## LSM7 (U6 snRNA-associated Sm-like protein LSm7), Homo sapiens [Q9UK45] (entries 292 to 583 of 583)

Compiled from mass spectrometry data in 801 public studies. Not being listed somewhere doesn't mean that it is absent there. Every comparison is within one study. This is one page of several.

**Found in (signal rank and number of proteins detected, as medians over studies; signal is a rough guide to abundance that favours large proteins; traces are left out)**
NB4 cells: no. 2100 of 4900 (2 studies, 2000 to 2300)
HPNE cells: no. 2100 of 4900 (1 study)
SCC-25 cells: no. 1700 of 3300 (1 study)
1BR3-hTERT cells: no. 2600 of 7400 (1 study)
liver: no. 2100 of 4700 (8 studies, middle half 1400 to 2600)
HaCaT cells (Homo sapiens with Human alphaherpesvirus 1): no. 2300 of 5800 (1 study)
IMR-90 cells: no. 2600 of 7500 (1 study)
triple-negative breast cancer cells: no. 1500 of 2300 (1 study)
hepatocytes: no. 1900 of 4100 (5 studies, 1400 to 3600)
HMEC-1 cells: no. 1800 of 3300 (1 study)
cortical organoids: no. 2100 of 4900 (1 study)
astrocytes (Homo sapiens with Severe acute respiratory syndrome coronavirus 2): no. 2300 of 5600 (1 study)
RPMI 8226 cells: no. 1800 of 3200 (2 studies, 930 to 2600)
SK-N-SH cells (Homo sapiens with Japanese encephalitis virus): no. 1800 of 3200 (1 study)
CD8+ T cell clones: no. 1700 of 2800 (1 study)
trophectoderm-like cells: no. 2900 of 8600 (1 study)
cortical neurons: no. 1400 of 2200 (1 study)
JeKo-1 cells: no. 2300 of 5500 (1 study)
iPSC-derived astrocytes (Homo sapiens with JC polyomavirus): no. 2700 of 7600 (1 study)
placental villi (Homo sapiens with Zika virus): no. 1800 of 3200 (1 study)
SK-N-SH cells (Homo sapiens with West Nile virus): no. 1800 of 3200 (1 study)
skin: no. 1900 of 3400 (7 studies, 790 to 3300)
KG-1 cells: no. 2500 of 6000 (1 study)
interventricular septum: no. 2300 of 5400 (1 study)
ovarian carcinoma: no. 2100 of 4400 (1 study)
RS4;11 cells: no. 2400 of 5800 (1 study)
WaGa cells (Homo sapiens with Merkel cell polyomavirus): no. 2100 of 4200 (1 study)
CD4+ CAR-T cells: no. 2300 of 5100 (1 study)
LS180 cells: no. 3400 of 11000 (1 study)
A549 cells (Homo sapiens with Influenza A virus): no. 3000 of 8600 (3 studies, 1800 to 5000)
SW1710 cells: no. 1600 of 2500 (1 study)
iPSC-derived myoblasts: no. 2400 of 5700 (1 study)
monocytes: no. 1900 of 3400 (2 studies, 1400 to 2400)
Hs 578T cells: no. 2500 of 5800 (1 study)
glioblastoma cells: no. 2300 of 5000 (4 studies, 1800 to 3600)
mesenchymal stem cells: no. 2800 of 7200 (2 studies, 2000 to 3500)
heart: no. 2200 of 4400 (1 study)
Huh7 cells (Homo sapiens with Severe acute respiratory syndrome coronavirus 2): no. 2900 of 7600 (1 study)
esophagus: no. 2500 of 5900 (2 studies)
A375 cells: no. 2600 of 6200 (8 studies, middle half 2200 to 3000)
2102Ep cells: no. 1900 of 3200 (1 study)
colon goblet cells: no. 2700 of 6800 (1 study)
NB1 cells: no. 3000 of 8300 (2 studies, 1800 to 4300)
SD-1 cells: no. 2500 of 5700 (1 study)
pancreatic stellate cells: no. 1800 of 2800 (2 studies, 680 to 2800)
astrocytes (Homo sapiens with Human immunodeficiency virus 1 with Severe acute respiratory syndrome coronavirus 2): no. 2500 of 5600 (1 study)
A549 cells (Homo sapiens with Human adenovirus C serotype 5): no. 2500 of 5600 (1 study)
cartilage chondrocytes: no. 1900 of 3100 (1 study)
left ventricle: no. 2700 of 6100 (2 studies, 2400 to 2900)
high-grade glioma: no. 2300 of 4600 (1 study)
MRC-5 cells: no. 2000 of 3500 (1 study)
olfactory neuroepithelial cells: no. 1900 of 2900 (1 study)
HFFF-TERT fibroblasts (Homo sapiens with human cytomegalovirus): no. 2600 of 5800 (1 study)
placental villi: no. 2000 of 3200 (1 study)
SK-N-SH cells (Homo sapiens with Severe acute respiratory syndrome coronavirus 2): no. 2300 of 4600 (1 study)
fibroblasts (Homo sapiens with human cytomegalovirus): no. 2800 of 6600 (1 study)
WPMY-1 cells: no. 1900 of 3100 (1 study)
gastric cancer cell lines: no. 3000 of 7500 (1 study)
embryonic stem cells: no. 2900 of 7100 (4 studies, 1300 to 4200)
RCC4 cells: no. 2700 of 6300 (1 study)
HK-2 cells (Homo sapiens with Severe acute respiratory syndrome coronavirus 2): no. 2300 of 4300 (1 study)
RT-112 cells: no. 1800 of 2600 (1 study)
pancreas: no. 2700 of 6200 (3 studies, 1500 to 4100)
dorsolateral prefrontal cortex: no. 1900 of 2800 (1 study)
colon: no. 2400 of 4800 (3 studies, 1500 to 2600)
OE33 cells: no. 2600 of 5500 (1 study)
skin organoid epidermis: no. 2900 of 7100 (1 study)
UT-7 cells: no. 2700 of 5900 (1 study)
MUTZ-3 cells: no. 2300 of 4200 (1 study)
CD8+ T cells: no. 1900 of 2900 (1 study)
HPAF-II cells: no. 2500 of 4900 (1 study)
breast: no. 2700 of 5900 (1 study)
SaOS-2 cells: no. 2600 of 5400 (2 studies, 420 to 4800)
peripheral blood leukemia cells: no. 2700 of 5600 (3 studies, 2000 to 3300)
bronchial epithelial cells: no. 2200 of 3700 (1 study)
honeycomb cyst airway: no. 2100 of 3500 (1 study)
pancreatic tumor: no. 3200 of 8200 (2 studies, 2500 to 4000)
peripheral blood mononuclear cells: no. 2800 of 5900 (2 studies, 1300 to 4200)
embryoid bodies: no. 2500 of 4700 (1 study)
myocardium: no. 2800 of 6000 (1 study)
B cells: no. 2500 of 4900 (2 studies, 1100 to 3900)
coronary artery smooth muscle cells: no. 2200 of 3600 (2 studies, 2000 to 2300)
myoblasts: no. 2100 of 3400 (1 study)
Calu-3 cells (Homo sapiens with Severe acute respiratory syndrome coronavirus 2): no. 3100 of 7400 (3 studies, 1400 to 4600)
synovial fibroblasts: no. 2300 of 4100 (2 studies, 830 to 3800)
BT-549 cells: no. 3000 of 7000 (3 studies, 2300 to 3200)
gingival fibroblasts (Homo sapiens with Human alphaherpesvirus 1): no. 2600 of 5200 (1 study)
bone marrow mesenchymal stem cells: no. 2700 of 5500 (2 studies, 1200 to 4200)
MOLT-4 cells: no. 2700 of 5600 (2 studies, 1500 to 3900)
H226 cells: no. 2100 of 3100 (1 study)
OVCAR-8 cells: no. 2900 of 6300 (2 studies, 1800 to 4100)
epidermis of skin equivalent: no. 2200 of 3700 (1 study)
neural stem cells: no. 3400 of 8400 (2 studies, 470 to 6300)
A431/CCKBR cells: no. 2200 of 3500 (1 study)
HMy2.C1R cells: no. 3300 of 7700 (1 study)
pancreatic duct-like organoids: no. 2700 of 5200 (2 studies, 2300 to 3000)
iPSC-derived neural cells: no. 3400 of 8300 (1 study)
ovarian tumor: no. 3200 of 7300 (3 studies, 3000 to 3200)
HT-1080 cells: no. 2600 of 5000 (5 studies, 1400 to 3700)
MCF7 and T47D cells: no. 3200 of 7400 (1 study)
1321N1 cells: no. 3900 of 11000 (1 study)
cerebellum: no. 2300 of 3600 (2 studies, 2100 to 2400)
Calu-3 cells: no. 3200 of 7400 (2 studies, 1900 to 4600)
OVCAR-3 cells: no. 3500 of 8700 (2 studies, 2300 to 4700)
acute myeloid leukemia cells: no. 2500 of 4300 (1 study)
stem cell-derived islets: no. 2600 of 4700 (1 study)
NALM-6 cells: no. 3400 of 8100 (1 study)
SK-MEL-28 cells: no. 3200 of 7000 (2 studies, 2100 to 4300)
pericytes: no. 3100 of 6500 (1 study)
A549 cells: no. 3300 of 7300 (15 studies, middle half 2100 to 3500)
HEL92.1.7 cells: no. 2900 of 5800 (1 study)
entorhinal cortex: no. 2700 of 4800 (1 study)
lymphoblastoid cells: no. 2300 of 3600 (2 studies, 1800 to 2900)
WM239A cells: no. 3300 of 7200 (1 study)
T47D cells: no. 3100 of 6400 (2 studies, 2700 to 3500)
perirhinal cortex: no. 2700 of 4900 (1 study)
HFFF-TERT fibroblasts (Homo sapiens with Vaccinia virus): no. 3200 of 6900 (2 studies, 2400 to 4100)
PSN1 cells: no. 3700 of 8900 (1 study)
HFFF-TERT fibroblasts: no. 3200 of 6900 (2 studies, 2400 to 4100)
HFFF-TERT fibroblasts (Homo sapiens with Human betaherpesvirus 5): no. 3300 of 7000 (2 studies, 2900 to 3700)
hTERT RPE-1 cells: no. 3500 of 7800 (2 studies, 2100 to 4800)
keratinocytes: no. 2500 of 4200 (3 studies, 1300 to 2600)
JSQ-3 cells: no. 2200 of 3300 (1 study)
right atrium: no. 2900 of 5200 (2 studies)
H4 neuroglioma cells: no. 2300 of 3500 (1 study)
craniopharyngioma: no. 2900 of 5300 (1 study)
transplanted colon organoids: no. 2700 of 4700 (1 study)
myoblasts (Homo sapiens with Zika virus): no. 2300 of 3300 (1 study)
OV81.2 cells: no. 3400 of 7200 (1 study)
hepatic stellate cells: no. 3200 of 6400 (1 study)
umbilical vein endothelial cells: no. 3000 of 5600 (4 studies, 870 to 3400)
iPSC-derived astrocytes: no. 3400 of 6800 (4 studies, 1900 to 4900)
T2 cells: no. 2800 of 4700 (1 study)
SNU-C5 cells (Homo sapiens with Escherichia coli): no. 3900 of 9100 (1 study)
HEK293A cells: no. 2700 of 4400 (1 study)
kidney tubular epithelial cells: no. 4000 of 9200 (1 study)
left atrium: no. 3000 of 5300 (1 study)
pleura: no. 3100 of 5500 (1 study)
organotypic epidermis: no. 3400 of 6700 (1 study)
cerebral cortex: no. 3100 of 5600 (3 studies, 2300 to 3400)
KM12 cells: no. 3100 of 5500 (2 studies, 2800 to 3400)
dermal microvascular endothelial cells: no. 3400 of 6700 (2 studies, 2500 to 4400)
head and neck squamous cell carcinoma tumor: no. 4000 of 9200 (1 study)
hippocampus: no. 2700 of 4200 (3 studies, 2100 to 3500)
pluripotent stem cell-derived neurons: no. 2700 of 4100 (1 study)
SNU-C5 cells: no. 3800 of 8000 (1 study)
HUVEC-CS cells: no. 3300 of 5900 (1 study)
osteosarcoma cells: no. 3600 of 7100 (1 study)
ARPE-19 cells: no. 3400 of 6600 (2 studies, 1700 to 5200)
fibroblasts (Homo sapiens with Murine respirovirus): no. 3700 of 7300 (1 study)
midbrain organoids: no. 3400 of 6300 (1 study)
hESC-derived organoids: no. 3600 of 7200 (1 study)
T-REx-293 cells: no. 3600 of 7100 (2 studies, 2700 to 4500)
giant cell tumor of bone cells: no. 3600 of 7000 (1 study)
neuroblastoma cells: no. 2700 of 3800 (1 study)
RKO cells: no. 3100 of 5100 (2 studies, 2700 to 3400)
AsPC-1 cells: no. 3600 of 6700 (1 study)
endothelial cells: no. 2900 of 4300 (1 study)
Caco-2 cells (Homo sapiens with Severe acute respiratory syndrome coronavirus 2): no. 3100 of 4900 (3 studies, 1800 to 4500)
OECM-1 cells: no. 3600 of 6700 (1 study)
cultured breast cell line: no. 3700 of 6900 (1 study)
NT2-D1 cells: no. 3100 of 4800 (1 study)
THP-1 macrophages (Homo sapiens with Vaccinia virus): no. 3800 of 7200 (1 study)
GSC456 glioblastoma stem cells: no. 3700 of 7000 (1 study)
cervical squamous cell carcinoma cells: no. 3500 of 6300 (1 study)
KMS-34 cells: no. 3100 of 4700 (1 study)
GP2d cells: no. 3600 of 6200 (1 study)
A549-ACE2 cells (Homo sapiens with Severe acute respiratory syndrome coronavirus 2): no. 3600 of 6300 (1 study)
A549-ACE2 cells: no. 3600 of 6300 (1 study)
OV231 cells: no. 3900 of 7200 (1 study)
colorectal cancer organoids: no. 3600 of 6300 (2 studies, 3100 to 4200)
MDA-MB-468 cells: no. 3700 of 6700 (3 studies, 1200 to 3900)
H4 cells: no. 3300 of 5100 (1 study)
LM2 cells: no. 3900 of 7100 (1 study)
A549 cells (Homo sapiens with Simian adenovirus Y25 with Severe acute respiratory syndrome coronavirus 2): no. 3700 of 6400 (1 study)
MEL202 R625G-DEG cells: no. 4100 of 7900 (1 study)
CA1 region of hippocampus: no. 3400 of 5300 (1 study)
kidney cortex: no. 3700 of 6200 (1 study)
KYSE-270 cells: no. 4300 of 8300 (1 study)
Ewing sarcoma cells: no. 4000 of 7300 (1 study)
N/TERT keratinocytes: no. 3200 of 4700 (1 study)
KBM-7 cells: no. 4100 of 7500 (1 study)
bone marrow mesenchymal stromal cells: no. 3600 of 5800 (1 study)
synovial membrane: no. 4000 of 7000 (1 study)
prefrontal cortex: no. 4500 of 8500 (1 study)
HFFF2 cells (Homo sapiens with Human betaherpesvirus 5): no. 4100 of 6800 (1 study)
anterior lens capsule: no. 3700 of 5500 (1 study)
valve interstitial cells: no. 4300 of 7600 (1 study)
Hep3B2.1-7 cells: no. 4000 of 6600 (1 study)
HFFF2 cells: no. 4100 of 6700 (1 study)
A-498 cells: no. 4300 of 7400 (1 study)
placenta barrier model: no. 4200 of 7200 (1 study)
SU.86.86 cells: no. 4600 of 7900 (1 study)
Huh7 cells (Homo sapiens with MERS coronavirus): no. 4300 of 6900 (1 study)
fibroblasts (Homo sapiens with Human betaherpesvirus 5): no. 4400 of 6900 (1 study)
COR-L24 cells: no. 4900 of 8500 (1 study)
BT-20 cells: no. 4800 of 8100 (1 study)
osteoblasts: no. 4700 of 7100 (1 study)
urothelial cells: no. 4800 of 7500 (1 study)
mammary xenograft tumor (Homo sapiens with Mus musculus): no. 5000 of 8100 (1 study)
white matter: no. 4600 of 6900 (1 study)
urothelial cells (Homo sapiens with BK polyomavirus): no. 4800 of 7500 (1 study)
NCI-H1568 cells: no. 4900 of 7200 (1 study)
renal proximal tubular epithelial cells: no. 5100 of 7500 (1 study)
renal proximal tubular epithelial cells (Homo sapiens with BK polyomavirus): no. 5200 of 7500 (1 study)
TT cells: no. 5400 of 8100 (1 study)

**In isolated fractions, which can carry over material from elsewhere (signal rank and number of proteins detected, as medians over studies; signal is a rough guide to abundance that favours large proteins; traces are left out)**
HEK293 cells, nucleoplasm: no. 570 of 4000 (1 study)
U2OS cells, chromatin: no. 640 of 3600 (2 studies, 550 to 730)
foreskin fibroblasts, nucleus: no. 780 of 4500 (1 study)
U2OS cells, microtubule-enriched residue: no. 740 of 2800 (1 study)
HD-MB03 cells, nucleus: no. 640 of 2200 (1 study)
SW480 cells, culture medium: no. 1000 of 5100 (1 study)
BLaER1 cells, chromatin: no. 1100 of 4800 (1 study)
MDA-MB-231 cells, membranes: no. 1100 of 4300 (1 study)
HCT116 cells, cytoplasm: no. 960 of 3200 (1 study)
MDA-MB-231 cells, nucleus: no. 1300 of 4600 (1 study)
SK-N-AS cells, plasma membrane: no. 1300 of 4400 (1 study)
retina, lysis buffer extract: no. 1300 of 4400 (1 study)

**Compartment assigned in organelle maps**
nucleus: NCI-H2009 cells, Flp-In 293 cells, U2OS cells, THP-1 cells
cytosol (UniProt gives nucleus): SGBS adipocytes, THP-1 cells

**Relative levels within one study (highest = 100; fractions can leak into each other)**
haematopoietic and lymphoid cancer cell lines 100, autonomic ganglia cancer cell lines 66, prostate cancer cell lines 66, large intestine cancer cell lines 62, down to thyroid cancer cells 31
Kasumi-1 cells 100, KG-1a cells 89, NB4 cells 88, Mono-Mac-6 cells 86, down to MOLM-13 cells 38
KYSE-270 cells 100, COR-L24 cells 77, SU.86.86 cells 76, TT cells 50
SNU-387 cells 100, Hep3B cells 92, HLE cells 65, PH5CH hepatocytes 63, down to HLF cells 30
MIA PaCa-2 cells 100, AsPC-1 cells 64, PANC-1 cells 62, Panc 10.05 cells 33, down to SW1990 cells 12
PH5CH-LTm cells 100, PH5CM-LTb1 cells 93, SNU-387 cells 87, Hep3B cells 81, down to HLF cells 26
A2780 cells 100, ES-2 cells 95, IGROV1 cells 92, OVSAHO cells 55, down to CaOV3 cells 35
fractions of HEK293T cells: whole 100, microsomes 74, SEC61b-positive ER membrane vesicles 28
fractions of MDA-MB-231 cells: large extracellular vesicles 100, blebbisomes 50, motile vesicles 35, small extracellular vesicles 30

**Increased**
human A673 Ewing sarcoma cells | 3D culture vs 2D adherent culture, control shGFP cells | 1.3× (n=3)
primary human brain astrocytes cultured from healthy cortical tissue | SARS-CoV-2 infection vs mock | 1.4× (n=3)
concentrated conditioned medium of human bone marrow-derived multipotent stromal cells cultured in serum-free medium | CHIR99021 vs untreated | 1.9× (n=4)
concentrated conditioned medium of human bone marrow-derived multipotent stromal cells cultured in serum-free medium | CHIR99021 plus IFN-gamma vs untreated | 2.2× (n=4)
human HEK293 cells | BI03058451 (1 µM, 24 h) vs DMSO | 1.4× (n=3)
human HEK293 cells | cycloheximide (100 µg/ml, 24 h) vs DMSO | 1.4× (n=3)
human HEK293 cells | CC-885 (1 µM, 24 h) vs DMSO | 1.4× (n=3)
H9 human embryonic stem cells differentiating into induced neurons by NGN2 induction | day 1 vs day 0 of neuronal differentiation | 1.7× (n=2)
H9 human embryonic stem cells differentiating into induced neurons by NGN2 induction | day 2 vs day 0 of neuronal differentiation | 2× (n=2)
H9 human embryonic stem cells differentiating into induced neurons by NGN2 induction | day 4 vs day 0 of neuronal differentiation | 2× (n=2)
H9 human embryonic stem cells differentiating into induced neurons by NGN2 induction | day 6 vs day 0 of neuronal differentiation | 1.8× (n=2); this study has 3 more such comparisons
fresh-frozen tumour tissue from patients with liver or bile duct cancers | hepatocellular carcinoma vs intrahepatic cholangiocarcinoma on normal liver | 2.2× (n=6)
human MDA-MB-231 breast cancer cells | Melbourne Medium vs conventional DMEM, both in 2D culture | 1.7× (n=4)
formalin-fixed paraffin-embedded pancreas tissue from people | acinar cell carcinoma vs normal | 1.5× (n=9)
formalin-fixed paraffin-embedded pancreas tissue from people | pancreatoblastoma vs normal | 2.2× (n=9)
laser-microdissected cells from formalin-fixed prostate tissue of a patient with signet ring cell carcinoma | signet ring carcinoma cells vs non-cancerous epithelial cells | 1.8× (n=3)
in vitro differentiated human SGBS adipocytes | 10 µM TBBPA vs DMSO (4 days) | 1.9× (n=4)
in vitro differentiated human SGBS adipocytes | 10 µM TBBPS vs DMSO (4 days) | 2.2× (n=4)
in vitro differentiated human SGBS adipocytes | 10 µM TCBPS vs DMSO (4 days) | 1.9× (n=4)
in vitro differentiated human SGBS adipocytes | rosiglitazone vs DMSO (8 days) | 1.5× (n=3); this study has 2 more such comparisons
culture supernatant of human THP-1 cells | TNF plus cycloheximide (24 h) vs before treatment | 2.2× (n=4)

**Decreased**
human A375 melanoma cells | TYW2 knockout vs wild type | 2.1× (n=6)
human A549 cells | NS1 G184R vs NS1 G184 virus (F103/M106 background) | 1.5× (n=6)
cortical neurons differentiated from human induced pluripotent stem cells vs neural progenitor cells differentiated from human induced pluripotent stem cells | neurons vs neural progenitor cells | 1.8× (n=6)
microdissected parenchymal regions of pancreas from pancreatic ductal adenocarcinoma patients | neoplastic parenchyma vs histologically healthy acinar parenchyma | 5× (n=9)
human HEK293T cells | HBO1 overexpression vs empty vector | quantified only in vector control (n=3)
human HEK293T cells | MG132 vs DMSO in complete medium | 1.6× (n=4)
human HEK293T cells | MG132 vs DMSO in cysteine-free medium | 2× (n=4)
human HT-1080 fibrosarcoma cells | miR-940 overexpression vs control pre-miR transfection | 2.5× (n=4)
human hiPSC-derived Ngn2-induced neurons vs human hiPSCs | Ngn2-induced neurons (18 days) vs hiPSCs | 3.8× (n=2)
human Ff-I01 iPSCs differentiated into hepatocyte-like cells in 2D culture | day 11 of differentiation vs day 0 iPSCs | 1.3× (n=3)
human Ff-I01 iPSCs differentiated into hepatocyte-like cells in 2D culture | day 13 of differentiation vs day 0 iPSCs | 1.7× (n=3)
human Ff-I01 iPSCs differentiated into hepatocyte-like cells in 2D culture | day 17 of differentiation vs day 0 iPSCs | 2× (n=2)
human Ff-I01 iPSCs differentiated into hepatocyte-like cells in 2D culture | day 21 of differentiation vs day 0 iPSCs | 2.7× (n=3)
lysosomes isolated by Lyso-IP from human K562 CRISPRi cells (total lysosomal extract) | MYLIP knockdown vs non-targeting control | 1.3× (n=3)
human KM-12 colorectal cancer cells | 100 nM CG-428 (2 h) vs DMSO | 1.8× (n=3)
left ventricular myocardial tissue of human adults | aortic valve stenosis vs mitral valve regurgitation | 2.1× (n=17)
human MCF10A cells | TGF-β1 (10 days) vs untreated | 1.5× (n=2)
human MDA-MB-231 breast cancer cells | palbociclib (7 days) vs DMSO, in serum-containing medium | 1.4× (n=2)
human pancreatic ductal adenocarcinoma cells | sotorasib (3 days) vs DMSO | 3× (n=3)
human pancreatic ductal adenocarcinoma cells | JWJ-01-306 (3 days) vs DMSO | 4× (n=3)
human PC3 prostate cancer cells vs human RWPE-1 benign prostate epithelial cells | PC3 prostate cancer cells vs benign RWPE-1 cells, both in MEM | 1.8× (n=3)
human ReNcell neural stem cells differentiated into neurons | day 18 vs day 0 of neuronal induction, 2D culture | 1.5× (n=2)
human ReNcell neural stem cells differentiated into neurons | day 8 vs day 0 of neuronal induction, 3D culture | 1.7× (n=2)
human ReNcell neural stem cells differentiated into neurons | day 18 vs day 0 of neuronal induction, 3D culture | 2.3× (n=2)
human U251 glioblastoma cells under continuous temozolomide treatment | temozolomide for 6 days vs untreated | 12× (n=5)
human U251 glioblastoma cells under continuous temozolomide treatment | temozolomide for 10 days vs untreated | 3.3× (n=5)
human umbilical vein endothelial cells (HUVEC) cultured under flow or static conditions | laminar shear stress vs static | 1.5× (n=4)
human WI-38 fibroblast cells | aging vs control | 1.5×

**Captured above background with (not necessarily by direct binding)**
RNA probe (GGACU-UUAUU ARE motif) pull-downs from lysates of activated human T cells | m6A-methylated ARE probe vs unmethylated probe | 2.2× (n=4, technical repeats)
anti-IGF2BP3 or control IgG immunoprecipitates from human HCT116 cells | anti-IGF2BP3 pull-down vs control IgG, DMSO vehicle | quantified only in IGF2BP3 DMSO (n=3)
anti-IGF2BP3 or control IgG immunoprecipitates from human HCT116 cells | anti-IGF2BP3 pull-down vs control IgG, tunicamycin | quantified only in IGF2BP3 tunicamycin (n=3)
Strep-tag pull-downs from human HEK293T cell lysate with recombinant H1.2 bait vs Strep-tag pull-downs from human HEK293T cell lysate with no bait protein | H1.2 pull-down vs beads only | 5.9× (n=3)
GFP-Trap pull-downs from human hTERT-RPE1 cells stably expressing GFP-WDFY2 vs GFP-Trap pull-downs from human hTERT-RPE1 cells stably expressing GFP | GFP-WDFY2 pull-down vs GFP alone | quantified only in GFP-WDFY2 (n=3)
immunoprecipitates from human JJN3 myeloma cells | anti-DCAF1 pull-down vs IgG pull-down, VPR08 (300)-treated cells | 2× (n=3)
pull-downs from nuclear and chromatin lysates of human THP-1 cells | CDK11 pull-down vs rabbit IgG, DMSO-treated cells | quantified only in CDK11 DMSO (n=3)
pull-downs from nuclear and chromatin lysates of human THP-1 cells | CDK11 pull-down vs rabbit IgG, OTS964-treated cells | quantified only in CDK11 OTS964 (n=3)

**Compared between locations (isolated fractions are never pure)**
Homo sapiens culture medium | CAF secretome vs colorectal cancer cell secretome | 1.4× lower (n=9)
Homo sapiens foreskin fibroblasts | nuclear vs cytoplasmic fraction, mock-infected | 3.4× higher (n=3)
Homo sapiens HEK293F cells | nuclear fraction vs cytoplasmic fraction | 3.6× higher (n=4)
human HEK293T cells expressing cleavable epitope-tagged SEC61b | microsomes vs cell lysate | 1.3× lower (n=3)
Homo sapiens | hSYN1::dTomato+ neurons vs SOX2::EGFP+ progenitors at day 40 | 1.7× higher (n=3)
Homo sapiens | SCC-25 cells vs HSC-6 cells | 1.8× lower (n=3)